== APZ42_016106 Protein kinase domain-containing protein in Daphnia magna ==

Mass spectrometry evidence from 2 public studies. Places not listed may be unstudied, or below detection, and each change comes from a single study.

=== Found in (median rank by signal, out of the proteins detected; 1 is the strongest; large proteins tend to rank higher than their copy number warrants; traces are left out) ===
* gut — rank 220 of 5000 (1 study)
* whole body — rank 600 of 4400 (1 study)
* whole organism — rank 650 of 2300 (1 study)